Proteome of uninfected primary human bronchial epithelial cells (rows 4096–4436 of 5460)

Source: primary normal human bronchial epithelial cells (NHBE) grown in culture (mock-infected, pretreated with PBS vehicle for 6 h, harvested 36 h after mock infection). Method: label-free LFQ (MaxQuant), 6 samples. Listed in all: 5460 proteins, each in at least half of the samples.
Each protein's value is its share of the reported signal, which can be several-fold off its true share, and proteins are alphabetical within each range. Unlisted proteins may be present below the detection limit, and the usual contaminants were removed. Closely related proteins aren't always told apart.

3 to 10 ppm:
Aladin (AAAS); Protein AAR2 homolog (AAR2); Alanine--tRNA ligase, mitochondrial (AARS2); Phosphatidylserine lipase ABHD16A (ABHD16A); Acyl-CoA-binding domain-containing protein 5 (ACBD5); Acyl-CoA-binding domain-containing protein 6 (ACBD6); Acylphosphatase-1 (ACYP1); Gamma-adducin (ADD3); Adhesion G protein-coupled receptor L2 (ADGRL2); N(4)-(beta-N-acetylglucosaminyl)-L-asparaginase (AGA); 1-acyl-sn-glycerol-3-phosphate acyltransferase epsilon (AGPAT5); Protein ELYS (AHCTF1); Axin interactor, dorsalization-associated protein (AIDA); Delta-aminolevulinic acid dehydratase (ALAD); Dolichyl-phosphate beta-glucosyltransferase (ALG5); RNA demethylase ALKBH5 (ALKBH5); Angiomotin-like protein 2 (AMOTL2).
Anthrax toxin receptor 2 (ANTXR2); Arf-GAP with Rho-GAP domain, ANK repeat and PH domain-containing protein 3 (ARAP3); Rho GTPase-activating protein 10 (ARHGAP10); Rho GTPase-activating protein 23 (ARHGAP23); Rho guanine nucleotide exchange factor 40 (ARHGEF40); AT-rich interactive domain-containing protein 2 (ARID2); ADP-ribosylation factor-like protein 1 (ARL1); LisH domain-containing protein ARMC9 (ARMC9); Tether containing UBX domain for GLUT4 (ASPSCR1); Arginyl-tRNA--protein transferase 1 (ATE1); Probable phospholipid-transporting ATPase IIA (ATP9A); Tyrosine-protein kinase receptor UFO (AXL); Beclin-1 (BECN1); Biogenesis of lysosome-related organelles complex 1 subunit 3 (BLOC1S3); Bone morphogenetic protein receptor type-2 (BMPR2); Bromodomain-containing protein 2 (BRD2); UPF0449 protein C19orf25 (C19orf25).
Uncharacterized protein C1orf198 (C1orf198); Complement C3 (C3); Splicing factor Cactin (CACTIN); Calcium-binding and coiled-coil domain-containing protein 2 (CALCOCO2); Zinc finger protein castor homolog 1 (CASZ1); Caveolae-associated protein 2 (CAVIN2); E3 ubiquitin-protein ligase CBL-C (CBLC); Coiled-coil domain-containing protein 134 (CCDC134); Coiled-coil domain-containing protein 40 (CCDC40); Cyclin-D1-binding protein 1 (CCNDBP1); Programmed cell death 1 ligand 1 (CD274); CD2 antigen cytoplasmic tail-binding protein 2 (CD2BP2); Leukocyte surface antigen CD47 (CD47); Serine/threonine-protein kinase MRCK alpha (CDC42BPA); Cdc42 effector protein 3 (CDC42EP3); Cyclin-dependent kinase 12 (CDK12); Cyclin-dependent kinase 5 (CDK5).
Cyclin-dependent kinase 9 (CDK9); CCAAT/enhancer-binding protein beta (CEBPB); Centrosomal protein of 97 kDa (CEP97); Cilia- and flagella-associated protein 298 (CFAP298); Cilia- and flagella-associated protein 47 (CFAP47); Charged multivesicular body protein 4c (CHMP4C); Inhibitor of nuclear factor kappa-B kinase subunit alpha (CHUK); Protein Churchill (CHURC1); CDGSH iron-sulfur domain-containing protein 2 (CISD2); Calcium-activated chloride channel regulator 4 (CLCA4); Connector enhancer of kinase suppressor of ras 1 (CNKSR1); CCR4-NOT transcription complex subunit 11 (CNOT11); CCR4-NOT transcription complex subunit 3 (CNOT3); Cytochrome c oxidase assembly factor 7 (COA7); COMM domain-containing protein 5 (COMMD5); Cytochrome c oxidase copper chaperone (COX17); Ceramide-1-phosphate transfer protein (CPTP).
Peroxisomal carnitine O-octanoyltransferase (CROT); Very large A-kinase anchor protein (CRYBG3); Casein kinase I isoform epsilon (CSNK1E); Cleavage stimulation factor subunit 2 tau variant (CSTF2T); Di-N-acetylchitobiase (CTBS); Transcriptional repressor CTCF (CTCF); Carboxy-terminal domain RNA polymerase II polypeptide A small phosphatase 1 (CTDSP1/CTDSPL); RNA polymerase-associated protein CTR9 homolog (CTR9); Pro-cathepsin H (CTSH); Cytochrome b-245 light chain (CYBA); Diacylglycerol lipase-beta (DAGLB); DNA damage-binding protein 2 (DDB2); Probable ATP-dependent RNA helicase DDX41 (DDX41); ATP-dependent RNA helicase DDX51 (DDX51); Probable ATP-dependent RNA helicase DDX60 (DDX60); Putative pre-mRNA-splicing factor ATP-dependent RNA helicase DHX32 (DHX32); Disks large homolog 3 (DLG3).
Zinc finger protein ubi-d4 (DPF2); Diphthine methyl ester synthase (DPH5); Ethylmalonyl-CoA decarboxylase (ECHDC1); Eukaryotic elongation factor 2 kinase (EEF2K); EGF-containing fibulin-like extracellular matrix protein 1 (EFEMP1); Ephrin-B2 (EFNB2); Eukaryotic translation initiation factor 4E transporter (EIF4ENIF1); ER membrane protein complex subunit 10 (EMC10); Mitochondrial enolase superfamily member 1 (ENOSF1); Epithelial cell adhesion molecule (EPCAM); Ephrin type-A receptor 1 (EPHA1); Ephrin type-B receptor 2 (EPHB2); Ecotropic viral integration site 5 protein homolog (EVI5); Exosome complex component RRP4 (EXOSC2); Exosome complex component RRP46 (EXOSC5); 40-kDa huntingtin-associated protein (F8A1); Soluble lamin-associated protein of 75 kDa (FAM169A).
Protein FAM8A1 (FAM8A1); FERM, ARHGEF and pleckstrin domain-containing protein 2 (FARP2); FAST kinase domain-containing protein 5, mitochondrial (FASTKD5); RNA 2'-O-methyltransferase FBLL1 (FBLL1); F-box only protein 6 (FBXO6); Fermitin family homolog 2 (FERMT2); FHF complex subunit HOOK-interacting protein 1A (FHIP1A); Bis(5'-adenosyl)-triphosphatase (FHIT); Filamin-C (FLNC); Formin-like protein 2 (FMNL2); Fibronectin type-III domain-containing protein 3A (FNDC3A); Protein farnesyltransferase subunit beta (FNTB); Fos-related antigen 1 (FOSL1); Follistatin-related protein 1 (FSTL1); Alpha-ketoglutarate-dependent dioxygenase FTO (FTO); GA-binding protein alpha chain (GABPA); Guanidinoacetate N-methyltransferase (GAMT).
Glutaryl-CoA dehydrogenase, mitochondrial (GCDH); Guanine deaminase (GDA); Gem-associated protein 7 (GEMIN7); Dihydroxyacetone phosphate acyltransferase (GNPAT); Golgin subfamily A member 1 (GOLGA1); RAB6-interacting golgin (GORAB); Golgi reassembly-stacking protein 1 (GORASP1); GPI-anchor transamidase component GPAA1 (GPAA1); G-protein-signaling modulator 1 (GPSM1); GRAM domain-containing protein 2B (GRAMD2B); Grainyhead-like protein 1 homolog (GRHL1); Glutathione S-transferase C-terminal domain-containing protein (GSTCD); Maleylacetoacetate isomerase (GSTZ1); Transcription initiation factor IIE subunit beta (GTF2E2); General transcription factor 3C polypeptide 1 (GTF3C1); General transcription factor 3C polypeptide 2 (GTF3C2); 2-hydroxyacyl-CoA lyase 1 (HACL1).
HCLS1-associated protein X-1 (HAX1); 5'-deoxynucleotidase HDDC2 (HDDC2); Guanosine-3',5'-bis(diphosphate) 3'-pyrophosphohydrolase MESH1 (HDDC3); Hypoxia-inducible factor 1-alpha inhibitor (HIF1AN); HLA class I histocompatibility antigen, B alpha chain (HLA-B); Abasic site processing protein HMCES (HMCES); High mobility group protein 20A (HMG20A); Homer protein homolog 2 (HOMER2); Insulin-like growth factor-binding protein 2 (IGFBP2); Integrator complex subunit 14 (INTS14); Iron-responsive element-binding protein 2 (IREB2); Inositol 1,4,5-trisphosphate receptor-interacting protein (ITPRIP); Kinesin-like protein KIF3C (KIF3C); Kynurenine--oxoglutarate transaminase 1 (KYAT1); EKC/KEOPS complex subunit LAGE3 (LAGE3); Ragulator complex protein LAMTOR2 (LAMTOR2); Protein LBH (LBH).
Lysophospholipid acyltransferase LPCAT4 (LPCAT4); Protein LRATD1 (LRATD1); Protein LRATD2 (LRATD2); Low-density lipoprotein receptor-related protein 10 (LRP10); Putative RNA-binding protein Luc7-like 1 (LUC7L); Latexin (LXN); Protein LZIC (LZIC); Mucosa-associated lymphoid tissue lymphoma translocation protein 1 (MALT1); Microtubule-associated protein RP/EB family member 3 (MAPRE3); Methyl-CpG-binding domain protein 1 (MBD1); Methyl-CpG-binding domain protein 2 (MBD2); Acyl-coenzyme A thioesterase MBLAC2 (MBLAC2); DNA replication licensing factor MCM2 (MCM2); Germinal-center associated nuclear protein (MCM3AP); DNA replication licensing factor MCM5 (MCM5); Mediator of RNA polymerase II transcription subunit 1 (MED1); Mid1-interacting protein 1 (MID1IP1).
Multiple inositol polyphosphate phosphatase 1 (MINPP1); Mixed lineage kinase domain-like protein (MLKL); MORC family CW-type zinc finger protein 3 (MORC3); Large ribosomal subunit protein bL17m (MRPL17); Small ribosomal subunit protein uS17m (MRPS17); Myotubularin-related protein 10 (MTMR10); Phosphatidylinositol-3,5-bisphosphate 3-phosphatase MTMR14 (MTMR14); Mitochondrial ubiquitin ligase activator of NFKB 1 (MUL1); Myelin expression factor 2 (MYEF2); Myosin light chain 6B (MYL6B); Myogenesis-regulating glycosidase (MYORG); ATP-dependent (S)-NAD(P)H-hydrate dehydratase (NAXD); Condensin complex subunit 2 (NCAPH); Bifunctional heparan sulfate N-deacetylase/N-sulfotransferase 1 (NDST1); Complex I intermediate-associated protein 30, mitochondrial (NDUFAF1); NADH dehydrogenase [ubiquinone] flavoprotein 2, mitochondrial (NDUFV2); Merlin (NF2).
Nuclear factor 1 C-type (NFIC); Non-homologous end-joining factor 1 (NHEJ1); NACHT, LRR and PYD domains-containing protein 1 (NLRP1); Nucleolar protein 9 (NOP9); Neurogenic locus notch homolog protein 3 (NOTCH3); Cytosolic Fe-S cluster assembly factor NUBP1 (NUBP1); Tudor-interacting repair regulator protein (NUDT16L1); ORM1-like protein 3 (ORMDL3); Deubiquitinase OTUD6B (OTUD6B); Proteasomal ATPase-associated factor 1 (PAAF1); RNA polymerase II-associated factor 1 homolog (PAF1); Peptidyl-glycine alpha-amidating monooxygenase (PAM); Partitioning defective 6 homolog beta (PARD6B); Protein mono-ADP-ribosyltransferase PARP14 (PARP14); Protein mono-ADP-ribosyltransferase PARP9 (PARP9); Protein polybromo-1 (PBRM1); Protein piccolo (PCLO).
Pericentriolar material 1 protein (PCM1); PDZ domain-containing protein 8 (PDZD8); Peroxisomal membrane protein PEX13 (PEX13); PHD finger protein 6 (PHF6); Pleckstrin homology-like domain family A member 3 (PHLDA3); PHD and RING finger domain-containing protein 1 (PHRF1); Phosphatidylinositol 3-kinase regulatory subunit alpha (PIK3R1); Phosphatidylinositol 5-phosphate 4-kinase type-2 alpha (PIP4K2A); Plakophilin-4 (PKP4); Lysosomal phospholipase A and acyltransferase (PLA2G15); Pleckstrin homology domain-containing family F member 1 (PLEKHF1); Pleckstrin homology domain-containing family G member 5 (PLEKHG5); DNA-directed RNA polymerase II subunit RPB3 (POLR2C); Nuclear envelope pore membrane protein POM 121C (POM121C/POM121B); Periphilin-1 (PPHLN1); Peptidyl-prolyl cis-trans isomerase C (PPIC); Inositol hexakisphosphate and diphosphoinositol-pentakisphosphate kinase 1 (PPIP5K1).
Protein phosphatase 1 regulatory subunit 3D (PPP1R3D); Serine/threonine-protein phosphatase 2A 65 kDa regulatory subunit A beta isoform (PPP2R1B); Serine/threonine-protein phosphatase 2A 55 kDa regulatory subunit B delta isoform (PPP2R2D); Serine/threonine-protein phosphatase 2B catalytic subunit beta isoform (PPP3CB); Protein kinase C zeta type (PRKCZ); Protein arginine N-methyltransferase 3 (PRMT3); Pre-mRNA-processing factor 39 (PRPF39); Protein PRRC2B (PRRC2B); PC4 and SFRS1-interacting protein (PSIP1); N-acetyltaurine hydrolase (PTER); Prostaglandin reductase 2 (PTGR2); Tyrosine-protein phosphatase non-receptor type 18 (PTPN18); Tyrosine-protein phosphatase non-receptor type 9 (PTPN9); Queuosine 5'-phosphate N-glycosylase/hydrolase (QNG1); Ras-related protein Rab-24 (RAB24); Rab9 effector protein with kelch motifs (RABEPK); Rab-like protein 3 (RABL3).
UL-16 binding protein 5 (RAET1G/ULBP2/RAET1L); RNA guanine-N7 methyltransferase activating subunit (RAMAC); RNA-binding protein 33 (RBM33); RNA-binding protein 34 (RBM34); RNA-binding protein 7 (RBM7); RNA-binding protein with multiple splicing (RBPMS); Rabenosyn-5 (RBSN); REST corepressor 1 (RCOR1/RCOR3); Transcription factor RelB (RELB); Replication factor C subunit 4 (RFC4); Ral guanine nucleotide dissociation stimulator-like 2 (RGL2); Regulator of G-protein signaling 12 (RGS12); Inactive rhomboid protein 2 (RHBDF2); Ribosomal oxygenase 1 (RIOX1); 2-5A-dependent ribonuclease (RNASEL); E3 ubiquitin-protein ligase RNF123 (RNF123); E3 ubiquitin-protein ligase RNF149 (RNF149).
E3 ubiquitin-protein ligase RNF181 (RNF181); E3 ubiquitin-protein ligase RNF25 (RNF25); RING finger protein 39 (RNF39); Ribonuclease P protein subunit p40 (RPP40); Small ribosomal subunit protein eS4, Y isoform 1 (RPS4Y1); U3 small nucleolar RNA-interacting protein 2 (RRP9); Replication termination factor 2 (RTF2); RUS family member 1 (RUSF1); Deoxynucleoside triphosphate triphosphohydrolase SAMHD1 (SAMHD1); Splicing factor, arginine/serine-rich 19 (SCAF1); Secretory carrier-associated membrane protein 4 (SCAMP4); SH3 and multiple ankyrin repeat domains protein 2 (SHANK2); SH3KBP1-binding protein 1 (SHKBP1); Paired amphipathic helix protein Sin3a (SIN3A); Natural resistance-associated macrophage protein 2 (SLC11A2); Solute carrier family 12 member 6 (SLC12A6); Sialin (SLC17A5).
ADP/ATP translocase 1 (SLC25A4); Zinc transporter 7 (SLC30A7); UDP-galactose translocator (SLC35A2); Sodium-coupled neutral amino acid transporter 5 (SLC38A5); Zinc transporter ZIP10 (SLC39A10); Sodium- and chloride-dependent creatine transporter 1 (SLC6A8); Structural maintenance of chromosomes flexible hinge domain-containing protein 1 (SMCHD1); Sorbin and SH3 domain-containing protein 2 (SORBS2); Protein spinster homolog 1 (SPNS1); SPRY domain-containing protein 4 (SPRYD4); SRSF protein kinase 2 (SRPK2); StAR-related lipid transfer protein 13 (STARD13); Stromal interaction molecule 2 (STIM2); Serine/threonine-protein kinase STK11 (STK11); Serine/threonine-protein kinase 17B (STK17B); SURP and G-patch domain-containing protein 2 (SUGP2); TBC1 domain family member 4 (TBC1D4).
Transcription factor 20 (TCF20); Transcription factor AP-2-alpha (TFAP2A); Alpha-globin transcription factor CP2 (TFCP2/TFCP2L1); Transforming growth factor beta-1-induced transcript 1 protein (TGFB1I1); tRNA (32-2'-O)-methyltransferase regulator THADA (THADA); THO complex subunit 6 (THOC6); Thymocyte nuclear protein 1 (THYN1); Cytotoxic granule associated RNA binding protein TIA1 (TIA1); TIR domain-containing adapter molecule 1 (TICAM1); Serine/threonine-protein kinase tousled-like 2 (TLK2); Transmembrane and coiled-coil domain-containing protein 3 (TMCO3); Transmembrane protein 102 (TMEM102); Transmembrane protein 115 (TMEM115); Transmembrane protein 192 (TMEM192); Tumor necrosis factor receptor superfamily member 10B (TNFRSF10B); Tensin-3 (TNS3); Trafficking protein particle complex subunit 11 (TRAPPC11).
Trafficking protein particle complex subunit 6B (TRAPPC6B); Trafficking protein particle complex subunit 9 (TRAPPC9); tRNA (guanine(10)-N(2))-methyltransferase TRMT11 (TRMT11); U5 small nuclear ribonucleoprotein TSSC4 (TSSC4); Tetratricopeptide repeat protein 27 (TTC27); TELO2-interacting protein 1 homolog (TTI1); Thioredoxin-like protein 4A (TXNL4A); Ubiquitin-conjugating enzyme E2 E2 (UBE2E2); Ubiquitin-conjugating enzyme E2 G2 (UBE2G2); Ubiquitin-conjugating enzyme E2 variant 2 (UBE2V2); Ubiquitin-protein ligase E3B (UBE3B); Ubiquitin-like protein 4A (UBL4A); Protein unc-119 homolog B (UNC119B); Ubiquitin carboxyl-terminal hydrolase 53 (USP53); Probable U3 small nucleolar RNA-associated protein 11 (UTP11); Something about silencing protein 10 (UTP3); U3 small nucleolar RNA-associated protein 6 homolog (UTP6).
Versican core protein (VCAN); Vacuole membrane protein 1 (VMP1); Vacuolar protein sorting-associated protein 26C (VPS26C); WW domain-containing adapter protein with coiled-coil (WAC); Actin-binding protein WASF1 (WASF1); WD repeat-containing protein 46 (WDR46); WD repeat-containing protein 81 (WDR81); Protein wntless homolog (WLS); Exportin-5 (XPO5); DNA repair protein XRCC4 (XRCC4); Threonylcarbamoyl-AMP synthase (YRDC); Palmitoyltransferase ZDHHC13 (ZDHHC13); Cytoplasmic 60S subunit biogenesis factor ZNF622 (ZNF622); Zinc finger protein 687 (ZNF687); Zinc-regulated GTPase metalloprotein activator 1E (ZNG1E/ZNG1A/ZNG1C/…); E3 ubiquitin-protein ligase ZNRF2 (ZNRF2); Zinc finger Ran-binding domain-containing protein 2 (ZRANB2).
Zinc finger ZZ-type and EF-hand domain-containing protein 1 (ZZEF1).